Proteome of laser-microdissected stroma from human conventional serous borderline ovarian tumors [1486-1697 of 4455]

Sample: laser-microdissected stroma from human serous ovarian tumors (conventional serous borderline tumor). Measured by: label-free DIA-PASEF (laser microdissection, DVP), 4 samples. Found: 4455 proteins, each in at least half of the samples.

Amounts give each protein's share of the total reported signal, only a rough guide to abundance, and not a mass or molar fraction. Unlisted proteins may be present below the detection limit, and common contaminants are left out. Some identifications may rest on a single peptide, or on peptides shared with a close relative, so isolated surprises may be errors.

Mitochondrial amidoxime reducing component 2 (MTARC2) [Q969Z3]: 65 ppm; Protein FAM184B (FAM184B) [Q9ULE4]: 65 ppm; Casein kinase II subunit alpha (CSNK2A1) [P68400]: 64 ppm; Ketosamine-3-kinase (FN3KRP) [Q9HA64]: 64 ppm; SWI/SNF-related matrix-associated actin-dependent regulator of chromatin subfamily A member 4 (SMARCA4) [P51532]: 64 ppm; ARF GTPase-activating protein GIT2 (GIT2) [Q14161]: 64 ppm; AP-1 complex subunit gamma-1 (AP1G1) [O43747]: 64 ppm; COP9 signalosome complex subunit 3 (COPS3) [Q9UNS2]: 64 ppm; Thymidylate kinase (DTYMK) [P23919]: 64 ppm; Electrogenic aspartate/glutamate antiporter SLC25A13, mitochondrial (SLC25A13) [Q9UJS0]: 64 ppm; SRA stem-loop-interacting RNA-binding protein, mitochondrial (SLIRP) [Q9GZT3]: 64 ppm; Scavenger receptor cysteine-rich type 1 protein M130 (CD163) [Q86VB7]: 64 ppm; HLA class I histocompatibility antigen, C alpha chain (HLA-C) [P10321]: 64 ppm; Mitochondrial carnitine/acylcarnitine carrier protein (SLC25A20) [O43772]: 64 ppm; Protein mago nashi homolog (MAGOH/MAGOHB) [P61326]: 64 ppm; Importin subunit alpha-4 (KPNA3) [O00505]: 64 ppm.
WAS/WASL-interacting protein family member 1 (WIPF1) [O43516]: 63 ppm; N(G),N(G)-dimethylarginine dimethylaminohydrolase 1 (DDAH1) [O94760]: 63 ppm; Adenosine kinase (ADK) [P55263]: 63 ppm; Isoform of Q8N8I0, Sterile alpha motif domain-containing protein 12 (SAMD12) [B8ZZB7]: 63 ppm; Protein phosphatase 1 regulatory subunit 7 (PPP1R7) [Q15435]: 63 ppm; COP9 signalosome complex subunit 7a (COPS7A) [Q9UBW8]: 63 ppm; Phenylalanine--tRNA ligase alpha subunit (FARSA) [Q9Y285]: 63 ppm; Dystroglycan 1 (DAG1) [Q14118]: 63 ppm; Isoform of Q2PZI1, Probable C-mannosyltransferase DPY19L1 (DPY19L1) [A0A1B0GW05]: 63 ppm; E3 SUMO-protein ligase RanBP2 (RANBP2) [P49792]: 63 ppm; ADP-ribosylation factor-like protein 3 (ARL3) [P36405]: 63 ppm; Ataxin-2-like protein (ATXN2L) [Q8WWM7]: 63 ppm; Glypican-1 (GPC1) [P35052]: 63 ppm; Peptidyl-prolyl cis-trans isomerase FKBP4 (FKBP4) [Q02790]: 63 ppm; IgG receptor FcRn large subunit p51 (FCGRT) [P55899]: 63 ppm; Cytochrome P450 2D7 (CYP2D7/CYP2D6) [A0A087X1C5]: 62 ppm.
N-acetylglucosamine-6-sulfatase (GNS) [P15586]: 62 ppm; Clathrin light chain B (CLTB) [P09497]: 62 ppm; Selenoprotein H (SELENOH) [Q8IZQ5]: 62 ppm; Serine/threonine-protein phosphatase 2A activator (PTPA) [Q15257]: 62 ppm; Ribosomal protein eS27-like (RPS27L) [Q71UM5]: 62 ppm; Protein transport protein Sec24D (SEC24D) [O94855]: 62 ppm; Ran GTPase-activating protein 1 (RANGAP1) [P46060]: 62 ppm; IST1 homolog (IST1) [P53990]: 62 ppm; Bifunctional coenzyme A synthase (COASY) [Q13057]: 62 ppm; Fumarylacetoacetase (FAH) [P16930]: 62 ppm; Probable ATP-dependent RNA helicase DDX23 (DDX23) [Q9BUQ8]: 62 ppm; Glucosamine-6-phosphate deaminase 1 (GNPDA1) [P46926]: 62 ppm; Transmembrane 9 superfamily member 4 (TM9SF4) [Q92544]: 62 ppm; TAR DNA-binding protein 43 (TARDBP) [Q13148]: 62 ppm; Pre-mRNA-splicing factor SPF27 (BCAS2) [O75934]: 62 ppm; Transcription factor BTF3 homolog 4 (BTF3L4) [Q96K17]: 62 ppm.
Mitotic checkpoint protein BUB3 (BUB3) [O43684]: 62 ppm; Dehydrogenase/reductase SDR family member 6 (BDH2) [Q9BUT1]: 61 ppm; ADP-ribosylation factor-like protein 8B (ARL8B) [Q9NVJ2]: 61 ppm; Isoform of Q9UKW4, Guanine nucleotide exchange factor VAV3 (VAV3) [E9PMJ5]: 61 ppm; ATPase family AAA domain-containing protein 3A (ATAD3A) [Q9NVI7]: 61 ppm; Transcription factor A, mitochondrial (TFAM) [Q00059]: 61 ppm; Scaffold attachment factor B1 (SAFB) [Q15424]: 61 ppm; Immunoglobulin heavy variable 3-49 (IGHV3-49) [A0A0A0MS15]: 61 ppm; Ragulator complex protein LAMTOR1 (LAMTOR1) [Q6IAA8]: 61 ppm; Aldehyde dehydrogenase X, mitochondrial (ALDH1B1) [P30837]: 61 ppm; Nck-associated protein 1 (NCKAP1) [Q9Y2A7]: 61 ppm; Very-long-chain (3R)-3-hydroxyacyl-CoA dehydratase 3 (HACD3) [Q9P035]: 61 ppm; GRIP and coiled-coil domain-containing protein 2 (GCC2) [Q8IWJ2]: 61 ppm; CD59 glycoprotein (CD59) [P13987]: 61 ppm; Peripheral plasma membrane protein CASK (CASK) [O14936]: 61 ppm; Engulfment and cell motility protein 2 (ELMO2) [Q96JJ3]: 61 ppm.
Carboxypeptidase N subunit 2 (CPN2) [P22792]: 60 ppm; Neuropilin-1 (NRP1) [O14786]: 60 ppm; Coronin-1C (CORO1C) [Q9ULV4]: 60 ppm; 116 kDa U5 small nuclear ribonucleoprotein component (EFTUD2) [Q15029]: 60 ppm; Immunoglobulin lambda variable 1-40 (IGLV1-40) [P01703]: 60 ppm; Complement C2 (C2) [P06681]: 60 ppm; NADH dehydrogenase [ubiquinone] flavoprotein 2, mitochondrial (NDUFV2) [P19404]: 60 ppm; Leucine--tRNA ligase, cytoplasmic (LARS1) [Q9P2J5]: 60 ppm; NADH dehydrogenase [ubiquinone] 1 alpha subcomplex subunit 2 (NDUFA2) [O43678]: 60 ppm; Mitochondrial glutamate carrier 1 (SLC25A22) [Q9H936]: 60 ppm; Hepatoma-derived growth factor-related protein 3 (HDGFL3) [Q9Y3E1]: 60 ppm; Serine/threonine-protein phosphatase PP1-gamma catalytic subunit (PPP1CC) [P36873]: 60 ppm; RNA-binding protein FXR1 (FXR1) [P51114]: 60 ppm; Pyruvate dehydrogenase E1 component subunit beta, mitochondrial (PDHB) [P11177]: 60 ppm; Activator of 90 kDa heat shock protein ATPase homolog 1 (AHSA1) [O95433]: 60 ppm; Cytochrome b-c1 complex subunit 8 (UQCRQ) [O14949]: 60 ppm.
Acid ceramidase (ASAH1) [Q13510]: 60 ppm; U1 small nuclear ribonucleoprotein C (SNRPC) [P09234]: 60 ppm; Thioredoxin-related transmembrane protein 4 (TMX4) [Q9H1E5]: 60 ppm; Integrin beta-2 (ITGB2) [P05107]: 60 ppm; Sorting nexin-25 (SNX25) [Q9H3E2]: 60 ppm; Protein flightless-1 homolog (FLII) [Q13045]: 59 ppm; Sorting nexin-5 (SNX5) [Q9Y5X3]: 59 ppm; DnaJ homolog subfamily C member 8 (DNAJC8) [O75937]: 59 ppm; PDZ and LIM domain protein 3 (PDLIM3) [Q53GG5]: 59 ppm; Mitochondrial 2-oxoglutarate/malate carrier protein (SLC25A11) [Q02978]: 59 ppm; Plexin-B2 (PLXNB2) [O15031]: 59 ppm; Coiled-coil domain-containing protein 7 (CCDC7) [Q96M83]: 59 ppm; Grancalcin (GCA) [P28676]: 59 ppm; Hematopoietic lineage cell-specific protein (HCLS1) [P14317]: 59 ppm; Zinc finger Ran-binding domain-containing protein 2 (ZRANB2) [O95218]: 59 ppm; Y-box-binding protein 1 (YBX1) [P67809]: 59 ppm.
Small COPII coat GTPase SAR1B (SAR1B) [Q9Y6B6]: 59 ppm; Microfibrillar-associated protein 2 (MFAP2) [P55001]: 59 ppm; Pre-B-cell leukemia transcription factor-interacting protein 1 (PBXIP1) [Q96AQ6]: 59 ppm; Endoglin (ENG) [P17813]: 59 ppm; Telomerase RNA component interacting RNase (TRIR) [Q9BQ61]: 59 ppm; Golgi-specific brefeldin A-resistance guanine nucleotide exchange factor 1 (GBF1) [Q92538]: 59 ppm; BOS complex subunit NOMO3 (NOMO3/NOMO2) [P69849]: 59 ppm; Nucleosome assembly protein 1-like 1 (NAP1L1) [P55209]: 58 ppm; Golgi-associated plant pathogenesis-related protein 1 (GLIPR2) [Q9H4G4]: 58 ppm; E3 ubiquitin-protein ligase TRIM23 (TRIM23) [P36406]: 58 ppm; Rho GTPase-activating protein 18 (ARHGAP18) [Q8N392]: 58 ppm; Nuclear autoantigen Sp-100 (SP100) [P23497]: 58 ppm; ATP-dependent (S)-NAD(P)H-hydrate dehydratase (NAXD) [Q8IW45]: 58 ppm; Protein Niban 2 (NIBAN2) [Q96TA1]: 58 ppm; Dihydropyrimidinase-related protein 4 (DPYSL4) [O14531]: 58 ppm; Lysine--tRNA ligase (KARS1) [Q15046]: 58 ppm.
SUN domain-containing protein 2 (SUN2) [Q9UH99]: 58 ppm; T-complex protein 1 subunit zeta-2 (CCT6B) [Q92526]: 58 ppm; Plasma kallikrein (KLKB1) [P03952]: 58 ppm; AH receptor-interacting protein (AIP) [O00170]: 58 ppm; Periostin (POSTN) [Q15063]: 58 ppm; NHS-like protein 3 (NHSL3) [Q9P206]: 58 ppm; Pleckstrin homology domain-containing family O member 2 (PLEKHO2) [Q8TD55]: 58 ppm; Nuclear receptor corepressor 1 (NCOR1) [O75376]: 58 ppm; ADP-ribosylation factor GTPase-activating protein 3 (ARFGAP3) [Q9NP61]: 58 ppm; Utrophin (UTRN) [P46939]: 58 ppm; Oligoribonuclease, mitochondrial (REXO2) [Q9Y3B8]: 58 ppm; AP-1 complex subunit mu-1 (AP1M1) [Q9BXS5]: 58 ppm; Large proline-rich protein BAG6 (BAG6) [P46379]: 57 ppm; Glutathione S-transferase theta-1 (GSTT1) [P30711]: 57 ppm; Protein kinase C and casein kinase substrate in neurons protein 2 (PACSIN2) [Q9UNF0]: 57 ppm; Exportin-7 (XPO7) [Q9UIA9]: 57 ppm.
Fermitin family homolog 3 (FERMT3) [Q86UX7]: 57 ppm; Coiled-coil domain-containing protein 6 (CCDC6) [Q16204]: 57 ppm; Uroporphyrinogen decarboxylase (UROD) [P06132]: 57 ppm; Treacle protein (TCOF1) [Q13428]: 57 ppm; Soluble lamin-associated protein of 75 kDa (FAM169A) [Q9Y6X4]: 57 ppm; Signal transducer and activator of transcription 2 (STAT2) [P52630]: 57 ppm; Small ribosomal subunit protein eS27 (RPS27) [P42677]: 57 ppm; Phospholysine phosphohistidine inorganic pyrophosphate phosphatase (LHPP) [Q9H008]: 57 ppm; Cytochrome b-c1 complex subunit 7 (UQCRB) [P14927]: 57 ppm; Stromal membrane-associated protein 1 (SMAP1) [Q8IYB5]: 57 ppm; BTB/POZ domain-containing protein KCTD16 (KCTD16/KCTD8) [Q68DU8]: 57 ppm; Proteasome subunit beta type-8 (PSMB8) [P28062]: 57 ppm; ADP-ribosylhydrolase ARH3 (ADPRS) [Q9NX46]: 57 ppm; Plexin domain-containing protein 2 (PLXDC2) [Q6UX71]: 57 ppm; PHD finger-like domain-containing protein 5A (PHF5A) [Q7RTV0]: 57 ppm; Pentraxin-related protein PTX3 (PTX3) [P26022]: 57 ppm.
Pleckstrin homology domain-containing family H member 3 (PLEKHH3) [Q7Z736]: 57 ppm; Cystatin-C (CST3) [P01034]: 57 ppm; Glypican-6 (GPC6) [Q9Y625]: 56 ppm; EKC/KEOPS complex subunit TP53RK (TP53RK) [Q96S44]: 56 ppm; Eukaryotic translation initiation factor 3 subunit G (EIF3G) [O75821]: 56 ppm; NudC domain-containing protein 1 (NUDCD1) [Q96RS6]: 56 ppm; Myb-binding protein 1A (MYBBP1A) [Q9BQG0]: 56 ppm; Spermatogenesis-defective protein 39 homolog (VIPAS39) [Q9H9C1]: 56 ppm; S-adenosylmethionine synthase isoform type-2 (MAT2A) [P31153]: 56 ppm; Tubulin beta-2A chain (TUBB2A) [Q13885]: 56 ppm; Serpin B9 (SERPINB9) [P50453]: 56 ppm; Mitochondrial inner membrane m-AAA protease component AFG3L2 (AFG3L2) [Q9Y4W6]: 56 ppm; Protein wntless homolog (WLS) [Q5T9L3]: 56 ppm; Phospholipid transfer protein (PLTP) [P55058]: 56 ppm; Tripeptidyl-peptidase 2 (TPP2) [P29144]: 56 ppm; Triokinase/FMN cyclase (TKFC) [Q3LXA3]: 56 ppm.
Protein FAM3C (FAM3C) [Q92520]: 56 ppm; 5'-AMP-activated protein kinase catalytic subunit alpha-1 (PRKAA1) [Q13131]: 56 ppm; ProSAAS (PCSK1N) [Q9UHG2]: 55 ppm; ATP synthase peripheral stalk subunit F6, mitochondrial (ATP5PF) [P18859]: 55 ppm; Protein ELYS (AHCTF1) [Q8WYP5]: 55 ppm; PC4 and SFRS1-interacting protein (PSIP1) [O75475]: 55 ppm; Adenylosuccinate synthetase isozyme 2 (ADSS2) [P30520]: 55 ppm; Endoplasmic reticulum aminopeptidase 1 (ERAP1) [Q9NZ08]: 55 ppm; PALM2-AKAP2 fusion protein (PALM2AKAP2) [Q9Y2D5]: 55 ppm; SUMO-activating enzyme subunit 1 (SAE1) [Q9UBE0]: 55 ppm; C-myc promoter-binding protein (DENND4A) [Q7Z401]: 55 ppm; Protein GOLM2 (GOLM2) [Q6P4E1]: 55 ppm; Nuclear pore complex protein Nup205 (NUP205) [Q92621]: 55 ppm; 5'-3' exoribonuclease 2 (XRN2) [Q9H0D6]: 55 ppm; Proteasome subunit beta type-9 (PSMB9) [P28065]: 55 ppm; Protein O-glucosyltransferase 3 (POGLUT3) [Q7Z4H8]: 55 ppm.
Neuroplastin (NPTN) [Q9Y639]: 55 ppm; Non-histone chromosomal protein HMG-17 (HMGN2) [P05204]: 55 ppm; V-type proton ATPase subunit E 1 (ATP6V1E1) [P36543]: 55 ppm; Nucleolar transcription factor 1 (UBTF) [P17480]: 55 ppm; Pyridoxal-dependent decarboxylase domain-containing protein 1 (PDXDC1) [Q6P996]: 55 ppm; Peptidyl-prolyl cis-trans isomerase-like 1 (PPIL1) [Q9Y3C6]: 55 ppm; Eukaryotic translation initiation factor 5 (EIF5) [P55010]: 55 ppm; Ran-specific GTPase-activating protein (RANBP1) [P43487]: 55 ppm; Periplakin (PPL) [O60437]: 55 ppm; Early endosome antigen 1 (EEA1) [Q15075]: 55 ppm; Unconventional prefoldin RPB5 interactor 1 (URI1) [O94763]: 55 ppm; Tubulin polymerization-promoting protein family member 3 (TPPP3) [Q9BW30]: 54 ppm; ATP-binding cassette sub-family E member 1 (ABCE1) [P61221]: 54 ppm; Splicing factor 3A subunit 2 (SF3A2) [Q15428]: 54 ppm; Density-regulated protein (DENR) [O43583]: 54 ppm; Axin interactor, dorsalization-associated protein (AIDA) [Q96BJ3]: 54 ppm.
WD repeat-containing protein 82 (WDR82) [Q6UXN9]: 54 ppm; Selenide, water dikinase 1 (SEPHS1) [P49903]: 54 ppm; H/ACA ribonucleoprotein complex subunit 2 (NHP2) [Q9NX24]: 54 ppm; Calcium uniporter protein, mitochondrial (MCU) [Q8NE86]: 54 ppm; Corticosteroid-binding globulin (SERPINA6) [P08185]: 54 ppm; Dephospho-CoA kinase domain-containing protein (DCAKD) [Q8WVC6]: 54 ppm; Integrin alpha-V (ITGAV) [P06756]: 54 ppm; Prostaglandin-H2 D-isomerase (PTGDS) [P41222]: 54 ppm; Nuclear factor 1 B-type (NFIB) [O00712]: 54 ppm; Signal peptidase complex subunit 3 (SPCS3) [P61009]: 54 ppm; Histone deacetylase 7 (HDAC7) [Q8WUI4]: 54 ppm; Cullin-5 (CUL5) [Q93034]: 54 ppm; Fibulin-5 (FBLN5) [Q9UBX5]: 54 ppm; Centrosome-associated protein CEP250 (CEP250) [Q9BV73]: 54 ppm; Plastin-3 (PLS3) [P13797]: 54 ppm; Crk-like protein (CRKL) [P46109]: 54 ppm.
Lysosomal Pro-X carboxypeptidase (PRCP) [P42785]: 54 ppm; Chromodomain-helicase-DNA-binding protein 4 (CHD4) [Q14839]: 54 ppm; Heat shock protein 105 kDa (HSPH1) [Q92598]: 54 ppm; Ubiquitin-conjugating enzyme E2 L3 (UBE2L3) [P68036]: 54 ppm.